Homo sapiens MRTFA Myocardin-related transcription factor A

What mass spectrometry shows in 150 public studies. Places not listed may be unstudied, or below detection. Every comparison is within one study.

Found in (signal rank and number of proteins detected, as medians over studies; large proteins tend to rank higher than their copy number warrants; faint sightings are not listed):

• OCI-AML3 cells | rank 1500 of 2900 (1 study)
• pelvis bone marrow | rank 2400 of 5500 (1 study)
• iPSC-derived dopaminergic neurons | rank 3100 of 8800 (1 study)
• embryonic stem cells | rank 3400 of 9000 (1 study)
• HEK293T cells (Homo sapiens with Severe acute respiratory syndrome coronavirus 2) | rank 2700 of 5200 (1 study)
• iPSC-derived microglia | rank 3000 of 6500 (1 study)
• embryoid bodies | rank 3700 of 9500 (1 study)
• foreskin fibroblasts | rank 3600 of 9000 (1 study)
• U2OS cells | rank 3400 of 7600 (7 studies, 2400 to 5200)
• HFFF2 cells (Homo sapiens with Human betaherpesvirus 5) | rank 3300 of 6800 (1 study)
• HFFF2 cells | rank 3200 of 6700 (1 study)
• Calu-3 cells (Homo sapiens with Severe acute respiratory syndrome coronavirus 2) | rank 3400 of 7400 (1 study)
• MAST109 cells | rank 3700 of 8700 (1 study)
• HEK293T cells | rank 3500 of 7300 (12 studies, middle half 2500 to 4500)
• vertebra bone marrow | rank 3000 of 5400 (1 study)
• cultured breast cell line | rank 3400 of 6900 (1 study)
• HEK293 cells | rank 3500 of 7200 (8 studies, middle half 2900 to 4900)
• BJ-5ta cells | rank 3300 of 6400 (1 study)
• Mast97 cells | rank 4000 of 8700 (1 study)
• BT-549 cells | rank 3700 of 7500 (1 study)
• RC-K8 cells | rank 3800 of 7800 (1 study)
• KCNR cells | rank 4000 of 8700 (1 study)
• Flp-In T-REx 293 cells | rank 4000 of 8300 (1 study)
• HepG2 cells | rank 3800 of 7500 (2 studies, 2200 to 5400)
• OCI-Ly1 cells | rank 3900 of 7900 (1 study)
• DLD-1 cells | rank 4000 of 8100 (2 studies, 2500 to 5500)
• aortic smooth muscle cells | rank 3300 of 5300 (1 study)
• induced neurons | rank 4000 of 7600 (3 studies, 3800 to 4500)
• vertebra | rank 3500 of 5700 (1 study)
• K562 cells | rank 3700 of 6500 (2 studies, 2900 to 4400)
• THP-1 cells | rank 3500 of 5900 (5 studies, 1000 to 4100)
• LS180 cells | rank 4900 of 11000 (1 study)
• SK-MEL-28 cells | rank 5100 of 11000 (1 study)
• MEL202 R625G-DEG cells | rank 4400 of 7900 (1 study)
• MCF10A cells | rank 4400 of 7800 (2 studies, 3800 to 5000)
• D283 Med cells | rank 4900 of 9600 (1 study)
• HCT116 cells | rank 5200 of 11000 (1 study)
• PANC-1 cells | rank 4600 of 8200 (2 studies, 4100 to 5000)
• LX-2 cells | rank 4300 of 7300 (2 studies, 3800 to 4900)
• HFFF-TERT fibroblasts (Homo sapiens with human cytomegalovirus) | rank 4400 of 7300 (1 study)
• MDA-MB-468 cells | rank 5300 of 11000 (1 study)
• cerebral organoids | rank 4300 of 6900 (2 studies, 3400 to 5200)
• RCC4 cells | rank 4200 of 6300 (1 study)
• cultured adipocytes | rank 4100 of 6000 (1 study)
• synovial fibroblasts | rank 4100 of 6000 (1 study)
• HaCaT cells | rank 5000 of 9000 (2 studies, 4700 to 5400)
• A549 cells (Homo sapiens with Influenza A virus) | rank 4900 of 8600 (1 study)
• A549 cells | rank 4800 of 8100 (6 studies, 3000 to 5700)
• SK-N-BE(2) cells | rank 4600 of 7600 (1 study)
• lymphoma cell lines | rank 5100 of 9100 (1 study)
• hESC-derived organoids | rank 4500 of 7200 (1 study)
• BE(2)-C cells | rank 4600 of 7400 (1 study)
• MV4-11 cells | rank 4900 of 8400 (2 studies, 4900 to 5000)
• 1321N1 cells | rank 5700 of 11000 (1 study)
• induced pluripotent stem cells | rank 4900 of 8000 (8 studies, middle half 4500 to 5200)
• HFFF-TERT fibroblasts (Homo sapiens with Human betaherpesvirus 5) | rank 4900 of 7800 (1 study)
• head and neck squamous cell carcinoma tumor | rank 5400 of 9200 (1 study)
• giant cell tumor of bone cells | rank 4700 of 7000 (1 study)
• Hep3B2.1-7 cells | rank 4600 of 6600 (1 study)
• urothelial cells | rank 4900 of 7500 (1 study)
• colon organoids | rank 4700 of 6800 (1 study)
• prostate cancer organoids | rank 4800 of 7100 (1 study)
• A549-hACE2 cells | rank 4700 of 6700 (1 study)
• HMC3 cells | rank 5200 of 8200 (1 study)
• SNU-C5 cells (Homo sapiens with Escherichia coli) | rank 5500 of 9100 (1 study)
• SNU-C5 cells | rank 5100 of 8000 (1 study)
• urothelial cells (Homo sapiens with BK polyomavirus) | rank 5000 of 7500 (1 study)
• iPSC-derived cardiomyocytes | rank 6100 of 11000 (1 study)
• MCF7 cells | rank 5400 of 8600 (2 studies, 5100 to 5700)
• SH-SY5Y cells | rank 5600 of 9200 (2 studies, 5000 to 6200)
• Merkel cell carcinoma xenograft tumor (Homo sapiens with Mus musculus) | rank 6000 of 11000 (1 study)
• IMR-90 cells | rank 5000 of 7500 (1 study)
• bone marrow mesenchymal stem cells | rank 4900 of 7100 (1 study)
• MD55A3 cells | rank 5200 of 7700 (1 study)
• U937 cells | rank 5100 of 7300 (1 study)
• PC-3 cells | rank 5200 of 7700 (2 studies, 4400 to 6100)
• OPM-2 cells | rank 5500 of 8100 (1 study)
• lentoid bodies | rank 5700 of 8700 (1 study)
• Huh7 cells | rank 6400 of 11000 (1 study)
• T-REx-293 cells | rank 5900 of 8900 (1 study)
• trophectoderm-like cells | rank 5900 of 8600 (1 study)
• LNCaP cells | rank 6200 of 8800 (1 study)

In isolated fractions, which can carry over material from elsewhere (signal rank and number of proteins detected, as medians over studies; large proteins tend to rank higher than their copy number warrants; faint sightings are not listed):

• Caco-2 cells, extracellular vesicles | rank 420 of 1700 (1 study)

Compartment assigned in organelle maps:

• actin cytoskeleton, cytosol | HEK293 cells
• actin cytoskeleton | HEK293 cells

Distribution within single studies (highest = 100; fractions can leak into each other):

• haematopoietic and lymphoid cancer cell lines 100, biliary tract cancer cell lines 57, kidney cancer cell lines 56, urinary tract cancer cells 51, down to thyroid cancer cells 24
• CAL-51 cells 100, MDA-MB-157 cells 79, BT-20 cells 75, HCC1143 cells 64, down to HCC1419 cells 42
• HCC1937 cells 100, MDA-MB-468 cells 95, BT-549 cells 73, MDA-MB-453 cells 68, down to MDA-MB-231 cells 44
• CAL-33 cells 100, HEK293T cells 88, SK-N-AS cells 30, Jurkat cells 21
• PH5CM-LTb1 cells 100, Hep3B cells 64, PH5CH-LTm cells 63, PH5CH cells 57, down to Huh7 cells 10
• fractions of HEK293T cells: whole 100, microsomes 60, REEP5-positive ER membrane vesicles 48

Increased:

• CR-1-31-B (10 nM, 36 h) vs DMSO [human A375 melanoma cells]: 4.1-fold (n=4)
• 14 days of differentiation (PBS) vs undifferentiated [human neural stem cells differentiated in culture for 14 days vs human neural stem cells in culture]: 1.7-fold (n=3)
• MG132 (from 2 h after infection) vs no MG132, in vaccinia virus infection at 12 h [human HFFF-TERT fibroblasts]: 1.5-fold (n=3)
• elesclomol with CuCl2 vs vehicle (DMSO) [human HT-1080 fibrosarcoma cells]: 1.3-fold (n=3)
• DMAG-17 (3 days) vs untreated [proliferative early-passage human IMR90 lung fibroblasts]: 1.6-fold (n=3)
• Ngn2-induced neurons (18 days) vs hiPSCs [human hiPSC-derived Ngn2-induced neurons vs human hiPSCs]: 2.1-fold (n=2)
• day 6 vs day 0 of neuronal differentiation [H9 human embryonic stem cells differentiating into induced neurons by NGN2 induction]: 1.3-fold (n=2)
• day 8 vs day 0 of neuronal differentiation [H9 human embryonic stem cells differentiating into induced neurons by NGN2 induction]: 1.7-fold (n=2)
• day 10 vs day 0 of neuronal differentiation [H9 human embryonic stem cells differentiating into induced neurons by NGN2 induction]: 1.5-fold (n=2)
• day 12 vs day 0 of neuronal differentiation [H9 human embryonic stem cells differentiating into induced neurons by NGN2 induction]: 1.4-fold (n=2)
• day 7 of neuronal induction vs undifferentiated iPSCs [human iPSC-derived cells carrying doxycycline-inducible NGN2, cultured feeder-free]: 1.7-fold (n=3)
• day 14 of neuronal induction vs undifferentiated iPSCs [human iPSC-derived cells carrying doxycycline-inducible NGN2, cultured feeder-free]: 1.6-fold (n=3)
• passage 0 vs day 17 of differentiation [human induced pluripotent stem cells differentiated into keratinocytes in culture]: 1.6-fold (n=5)
• DON vs untreated [human U937 promonocytic cells]: 1.6-fold (n=3)

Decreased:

• 22Rv1 prostate cancer cells vs benign RWPE-1 cells, both in MEM [human 22Rv1 prostate cancer cells vs human RWPE-1 benign prostate epithelial cells]: quantified only in RWPE-1 MEM (n=3)
• Torin plus ATR inhibitor vs Torin alone [cultured human cells (FamB set)]: 1.3-fold (n=4)
• rosiglitazone vs solvent control [adipocytes differentiated in culture from stromal vascular fraction cells of human subcutaneous adipose tissue]: 2.1-fold (n=7)
• HSV-1 infection 36 h vs 0 h [human gingival fibroblasts cultured in vitro]: 2.2-fold (n=3)
• HSV-1 infection 48 h vs 0 h [human gingival fibroblasts cultured in vitro]: 2-fold (n=3)
• HSV-1 infection 72 h vs 0 h [human gingival fibroblasts cultured in vitro]: 2.5-fold (n=3)
• BI03058451 (1 µM, 24 h) vs DMSO [human HEK293 cells]: 1.4-fold (n=3)
• hypoxia (1% O2, 1 week) vs normoxia (21% O2) [human HEK293 wild-type cells]: 2-fold (n=3)
• MLN4924 (2 µM, 24 h) vs DMSO [human HEK293T cells]: 2-fold (n=3)
• NDUFB10 knockout vs wild type [human HEK293T cells]: 1.7-fold (n=3)
• miR-34a vs negative control siRNA [human HEK293T cells]: 1.6-fold (n=5)
• abasic-modified miR-34a vs negative control siRNA [human HEK293T cells]: 1.4-fold (n=5)
• vaccinia virus 8 h vs 18 h mock [human HFFF-TERT fibroblasts]: 1.3-fold (n=3)
• vaccinia virus 12 h vs 18 h mock [human HFFF-TERT fibroblasts]: 1.4-fold (n=3)
• vaccinia virus 18 h vs 18 h mock [human HFFF-TERT fibroblasts]: 1.5-fold (n=3)
• MVA infection (12 h) vs mock-infected [human HFFF-TERT telomerase-immortalised foreskin fibroblasts]: 1.8-fold (n=2)
• Torin vs untreated, in quintuple ER-phagy receptor knockout [day-12 induced neurons derived from human H9 embryonic stem cells]: 1.3-fold (n=3)
• H1N1 (MOI 5, 5 days) vs mock infection [human iPSC-derived (KOLF2.1J) neurons differentiated for 21 days]: 1.6-fold (n=3)
• imatinib-resistant ImR vs parental K562, both drug-free [human K562 chronic myeloid leukemia cells and their imatinib-resistant derivative ImR]: 1.6-fold (n=4)
• LNCaP prostate cancer cells vs benign RWPE-1 cells, both in MEM [human LNCaP prostate cancer cells vs human RWPE-1 benign prostate epithelial cells]: quantified only in RWPE-1 MEM (n=3)
• compound T (48 h) vs DMSO [human LNCaP cells]: 3.6-fold (n=3)
• STARD7 shRNA knockdown vs control shRNA [human MCF7 breast cancer cells]: 2.8-fold (n=3)
• E14 (1 µM, 18 h) vs DMSO [human MM.1S multiple myeloma cells]: 1.6-fold (n=4)
• ALKAL2 with lorlatinib vs ALKAL2 alone, 24 h [human NB1 neuroblastoma cells]: 1.4-fold (n=2)
• CDS2 knockout vs control sgRNA [human NCI-H2030 lung cancer cells]: 1.8-fold (n=4)
• PRLX-93936 (500 nM, 10 h) vs DMSO [human PANC-1 pancreatic cancer cells]: 1.7-fold (n=3)
• PC3 prostate cancer cells vs benign RWPE-1 cells, both in MEM [human PC3 prostate cancer cells vs human RWPE-1 benign prostate epithelial cells]: 1.8-fold (n=3)
• compound T (48 h) vs DMSO [human PC3 cells]: 2.2-fold (n=3)
• day 18 vs day 0 of neuronal induction, 3D culture [human ReNcell neural stem cells differentiated into neurons]: 1.9-fold (n=2)
• rosiglitazone vs DMSO (8 days) [in vitro differentiated human SGBS adipocytes]: 1.5-fold (n=3)
• 10 µM TBBPA vs DMSO (8 days) [in vitro differentiated human SGBS adipocytes]: 1.6-fold (n=4)
• 10 µM TCBPS vs DMSO (8 days) [in vitro differentiated human SGBS adipocytes]: 1.5-fold (n=4)
• DOT1L inhibitor plus EZH2 inhibitor vs DMSO [human SU-DHL-6 diffuse large B cell lymphoma cells]: 1.9-fold (n=4)
• hypoxia vs normoxia, both at pH 6.4 [human SW1222 colorectal cancer cells]: 2.4-fold (n=3)
• MVA infection (4 h) vs mock-infected (4 h) [PMA-differentiated human THP-1 macrophages]: 1.7-fold (n=2)
• MVA infection (12 h) vs mock-infected (12 h) [PMA-differentiated human THP-1 macrophages]: 1.8-fold (n=2)
• MVA infection with cytosine arabinoside (12 h) vs mock-infected (12 h) [PMA-differentiated human THP-1 macrophages]: 1.5-fold (n=2)
• PMA-differentiated M0 macrophages vs undifferentiated THP-1 monocytes [PMA-differentiated human THP-1 macrophages vs human THP-1 cells]: 2.4-fold (n=3)
• IFN-γ (24 h) vs untreated control at 24 h [human U-2 OS osteosarcoma cells]: 5.7-fold (n=3)
• TBXT-inhibiting DARPin D4 vs control DARPin E3_5, both with non-targeting sgRNA [human UM-Chor1 chordoma cells expressing Cas9]: 1.6-fold (n=3)

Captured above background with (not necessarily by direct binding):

• FLAG-MAPK1 pull-down vs empty vector pull-down [anti-FLAG pull-downs from human HCT116 colon cancer cells]: 3.8-fold (n=6)
• BirA*-LSD1 pull-down vs BirA*-NLS [streptavidin pull-downs from human HEK293T cells transiently expressing BirA* fusion proteins]: 2.7-fold (n=3)
• HDAC1-BirA* pull-down vs BirA*-NLS [streptavidin pull-downs from human HEK293T cells transiently expressing BirA* fusion proteins]: 2.5-fold (n=3)
• BirA*-CoREST1 pull-down vs BirA*-NLS [streptavidin pull-downs from human HEK293T cells transiently expressing BirA* fusion proteins]: 2.4-fold (n=3)
• BirA*-PHF21A pull-down vs BirA*-NLS [streptavidin pull-downs from human HEK293T cells transiently expressing BirA* fusion proteins]: 6-fold (n=3)
• PSMC2-BirA* pull-down vs BirA* alone [streptavidin pull-downs from human HEK293T (Flp-In T-REx 293) cells with tetracycline-induced expression of the biotin ligase BirA*, grown with biotin]: 10-fold (n=4)
• TRMT112-BirA* pull-down vs BirA* alone [BioID streptavidin pull-downs from human HEK293T cells]: 3.1-fold (n=5)
• TRMT112-BirA* pull-down vs eGFP-BirA* [BioID streptavidin pull-downs from human HEK293T cells]: 3.3-fold (n=5)
• FLAG-MAPK1 pull-down vs empty vector pull-down [anti-FLAG pull-downs from human HKE3 colon cancer cells]: 2.5-fold (n=6)

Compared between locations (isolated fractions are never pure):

• microsomes vs cell lysate [human HEK293T cells expressing cleavable epitope-tagged REEP5]: 1.7-fold lower (n=3)
• HepG2 cells vs PH5CH hepatocytes [Homo sapiens]: 1.6-fold lower (n=3)
• HLE cells vs PH5CH hepatocytes [Homo sapiens]: 1.7-fold lower (n=3)

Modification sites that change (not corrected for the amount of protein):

• S114 phosphorylation (Q969V6): HBSS starvation (1 h) vs fed DMEM [human A549 cells]: 1.9-fold higher (n=6)
• S156 phosphorylation (Q969V6): 10% serum (10 min) vs untreated [human cardiac myocytes (HCM) in culture]: 2.6-fold higher (n=4)
• S156 phosphorylation (Q969V6): 10% serum (10 min) vs untreated [human DLD-1 cells]: 1.5-fold higher (n=4)
• S156 phosphorylation (Q969V6): 10% serum (10 min) vs untreated [human ML-1 cells]: 1.6-fold higher (n=4)
• S156 phosphorylation (Q969V6): cisplatin for 24 h vs untreated, V5 control cells [human OVCAR5 ovarian cancer cells]: 2.1-fold lower (n=4)
• S156 phosphorylation (Q969V6): cisplatin for 24 h vs untreated, V5-CT45 cells [human OVCAR5 ovarian cancer cells]: 3-fold lower (n=4)
• S156 phosphorylation (Q969V6): DYRK1B-SFB overexpression (doxycycline, 36 h) vs DYRK1B control line [human RPE1 epithelial cells]: 2.3-fold lower (n=2)
• S295 phosphorylation (Q969V6): 10% serum (10 min) vs untreated [human ML-1 cells]: 14-fold higher (n=4)
• S312 phosphorylation (Q969V6): 30 min anti-IgM stimulation vs unstimulated, both with DMSO solvent [human BL-2 Burkitt lymphoma cells]: 1.3-fold higher (n=2)
• S312 phosphorylation (Q969V6): 10% serum (10 min) vs untreated [human ML-1 cells]: 3.1-fold higher (n=4)
• S333 phosphorylation (Q969V6): 10% serum (10 min) vs untreated [human cardiac myocytes (HCM) in culture]: 1.6-fold higher (n=4)
• S333 phosphorylation (Q969V6): 10% serum (10 min) vs untreated [human ML-1 cells]: 1.9-fold higher (n=4)
• S385 phosphorylation (Q969V6): 30 min anti-IgM stimulation vs unstimulated, both with DMSO solvent [human BL-2 Burkitt lymphoma cells]: 4.1-fold higher (n=2)
• S385 phosphorylation (Q969V6): 10% serum (10 min) vs untreated [human BT-474 cells]: 3.3-fold higher (n=4)
• S385 phosphorylation (Q969V6): 10% serum (10 min) vs untreated [human cardiac myocytes (HCM) in culture]: 4-fold higher (n=4)
• S385 phosphorylation (Q969V6): 10% serum (10 min) vs untreated [human DLD-1 cells]: 5.3-fold higher (n=4)
• S385 phosphorylation (Q969V6): 10% serum (10 min) vs untreated [human HaCaT cells]: 3.5-fold higher (n=4)
• S385 phosphorylation (Q969V6): 10% serum (10 min) vs untreated [human ML-1 cells]: 2.1-fold higher (n=4)
• S385 phosphorylation (Q969V6): cisplatin for 24 h vs untreated, V5-CT45 cells [human OVCAR5 ovarian cancer cells]: 3.5-fold lower (n=4)
• S385 phosphorylation (Q969V6): USP7 inhibitor (2 h) vs untreated [human retinal pigment epithelial cells]: 1.7-fold higher (n=3)
• S385 phosphorylation (Q969V6): USP7 inhibitor (4 h) vs untreated [human retinal pigment epithelial cells]: 1.9-fold higher (n=2)
• S385 phosphorylation (Q969V6): okadaic acid vs untreated [human retinal pigment epithelial cells]: 1.6-fold higher (n=3)
• S385 phosphorylation (Q969V6): trametinib (1 µM, 2 h) vs DMSO [human WM239a melanoma cells stably expressing BRAF V600E]: 3.3-fold lower (n=4)
• S446 phosphorylation (Q969V6): differentiated adipocytes (solvent) vs preadipocytes [differentiated human SGBS adipocytes at day 12 vs human SGBS preadipocytes]: 2.6-fold higher (n=4)
• S454 phosphorylation (Q969V6): cisplatin for 24 h vs untreated, V5 control cells [human OVCAR5 ovarian cancer cells]: 2.8-fold higher (n=4)
• S511 phosphorylation (Q969V6): 30 min anti-IgM stimulation vs unstimulated, both with DMSO solvent [human BL-2 Burkitt lymphoma cells]: 2.2-fold higher (n=2)
• S511 phosphorylation (Q969V6): 10% serum (10 min) vs untreated [human BT-474 cells]: 1.8-fold higher (n=4)
• S511 phosphorylation (Q969V6): MRTX1257 (24 h) vs DMSO [human NCI-H358 lung cancer cells]: 1.6-fold lower (n=4)
• S511 phosphorylation (Q969V6): MRTX1257 (72 h) vs DMSO [human NCI-H358 lung cancer cells]: 1.3-fold higher (n=4)
• S511 phosphorylation (Q969V6): 10% serum (10 min) vs untreated [human HaCaT cells]: 2.3-fold higher (n=4)
• S511 phosphorylation (Q969V6): 10% serum (10 min) vs untreated [human HepG2 cells]: 3.7-fold higher (n=4)
• S511 phosphorylation (Q969V6): MRTX1257 (24 h) vs DMSO [human MIA PaCa-2 pancreatic cancer cells]: 1.3-fold lower (n=4)
• S511 phosphorylation (Q969V6): 10% serum (10 min) vs untreated [human ML-1 cells]: 4.1-fold higher (n=4)
• S511 phosphorylation (Q969V6): additional 10% serum (10 min) vs untreated [human SU-DHL-4 cells]: 2.2-fold higher (n=4)
• S6 phosphorylation (Q969V6): 30 min anti-IgM stimulation vs unstimulated, both with DMSO solvent [human BL-2 Burkitt lymphoma cells]: 3.2-fold higher (n=2)
• S6 phosphorylation (Q969V6): 10% serum (10 min) vs untreated [human BT-474 cells]: 5.2-fold higher (n=4)
• S6 phosphorylation (Q969V6): 10% serum (10 min) vs untreated [human cardiac myocytes (HCM) in culture]: 1.7-fold higher (n=4)
• S6 phosphorylation (Q969V6): 10% serum (10 min) vs untreated [human DLD-1 cells]: 7.9-fold higher (n=4)
• S6 phosphorylation (Q969V6): MRTX1257 (24 h) vs DMSO [human NCI-H358 lung cancer cells]: 2.1-fold lower (n=4)
• S6 phosphorylation (Q969V6): 10% serum (10 min) vs untreated [human HaCaT cells]: 9.1-fold higher (n=4)
• S6 phosphorylation (Q969V6): 10% serum (10 min) vs untreated [human HepG2 cells]: 7.3-fold higher (n=4)
• S6 phosphorylation (Q969V6): MRTX1257 (24 h) vs DMSO [human MIA PaCa-2 pancreatic cancer cells]: 1.4-fold lower (n=4)
• S6 phosphorylation (Q969V6): 10% serum (10 min) vs untreated [human ML-1 cells]: 5.4-fold higher (n=4)
• S794 phosphorylation (Q969V6): 10% serum (10 min) vs untreated [human cardiac myocytes (HCM) in culture]: 10-fold lower (n=4)
• S807 phosphorylation (Q969V6): 10% serum (10 min) vs untreated [human cardiac myocytes (HCM) in culture]: 1.9-fold lower (n=4)
• T158 phosphorylation (Q969V6): doxycycline-induced KRAS G12D vs vehicle [human iPSC-derived alveolar epithelial type 2 cells carrying doxycycline-inducible KRAS G12D]: 1.3-fold lower (n=4)
• T305 phosphorylation (Q969V6): 10% serum (10 min) vs untreated [human cardiac myocytes (HCM) in culture]: 12-fold higher (n=4)
• T447 phosphorylation (Q969V6): 10% serum (10 min) vs untreated [human HaCaT cells]: 22-fold lower (n=4)
• T450 phosphorylation (Q969V6): 10% serum (10 min) vs untreated [human BT-474 cells]: 1.9-fold lower (n=4)
• T450 phosphorylation (Q969V6): 10% serum (10 min) vs untreated [human DLD-1 cells]: 4.3-fold lower (n=4)
• T450 phosphorylation (Q969V6): 10% serum (10 min) vs untreated [human HaCaT cells]: 1.9-fold lower (n=4)
• T450 phosphorylation (Q969V6): MRTX1257 (24 h) vs DMSO [human MIA PaCa-2 pancreatic cancer cells]: 1.4-fold higher (n=4)
• T450 phosphorylation (Q969V6): cisplatin for 24 h vs untreated, V5 control cells [human OVCAR5 ovarian cancer cells]: 2.9-fold higher (n=4)
• T450 phosphorylation (Q969V6): cisplatin for 24 h vs untreated, V5-CT45 cells [human OVCAR5 ovarian cancer cells]: 2.7-fold higher (n=4)
• T573 phosphorylation (Q969V6): 10% serum (10 min) vs untreated [human cardiac myocytes (HCM) in culture]: 5.4-fold higher (n=4)
• T573 phosphorylation (Q969V6): 10% serum (10 min) vs untreated [human DLD-1 cells]: 2-fold higher (n=4)
• T573 phosphorylation (Q969V6): 10% serum (10 min) vs untreated [human ML-1 cells]: 2.3-fold higher (n=4)